**A0A131XPJ8 (putative 60s ribosomal protein l5), Ixodes ricinus**

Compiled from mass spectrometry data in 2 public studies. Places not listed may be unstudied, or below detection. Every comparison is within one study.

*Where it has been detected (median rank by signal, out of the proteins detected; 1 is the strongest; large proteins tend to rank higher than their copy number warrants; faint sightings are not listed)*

midgut  rank 420 of 800 (1 study)

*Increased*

3 days of feeding vs unfed [midgut of adult female Ixodes ricinus ticks]: 4.5× (n=3)
5 days of feeding vs unfed [midgut of adult female Ixodes ricinus ticks]: 6.3× (n=3)
11 days after detachment vs unfed [midgut of adult female Ixodes ricinus ticks]: 2.8× (n=3)